Annexin (anxa3a) in Danio rerio [A0A0R4ISB3]

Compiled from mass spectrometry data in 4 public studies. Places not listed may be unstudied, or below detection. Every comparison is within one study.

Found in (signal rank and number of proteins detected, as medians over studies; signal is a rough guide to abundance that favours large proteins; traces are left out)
• larval trunk: rank 1600 of 5700 (1 study)
• larva: rank 1700 of 6000 (1 study)
• sperm: rank 1600 of 4700 (1 study)
• atrium: rank 3300 of 5300 (1 study)